== Drosophila melanogaster Ack, Activated Cdc42 kinase Ack ==

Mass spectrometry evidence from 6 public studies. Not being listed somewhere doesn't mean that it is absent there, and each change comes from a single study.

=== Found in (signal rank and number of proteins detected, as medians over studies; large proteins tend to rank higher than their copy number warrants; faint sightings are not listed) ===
- S2R+ cells [no. 2300 of 4200 (1 study)]
- testis [no. 3200 of 5700 (1 study)]
- prepupa [no. 3800 of 6900 (1 study)]

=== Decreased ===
- Drosophila S2R+ cells | Fl(2)d knockdown vs lacZ control knockdown | 1.7× (n=4)
- Drosophila S2R+ cells | Virilizer knockdown vs lacZ control knockdown | 1.6× (n=4)

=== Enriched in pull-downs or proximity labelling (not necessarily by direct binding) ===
- oligo-dT polyA+ RNA pull-downs from Drosophila S2 cells | UV crosslinked vs non-crosslinked | quantified only in UV (n=3)
- anti-GFP pull-downs from salivary glands of third instar Drosophila melanogaster larvae | MIM-Emerald pull-down vs yw control pull-down | 4.6× (n=4)
- streptavidin pull-downs from testes lysates of Drosophila expressing GFP nanobody-TurboID | Cmb:GFP with GFP nanobody-TurboID vs flies without Cmb:GFP | 18× (n=3)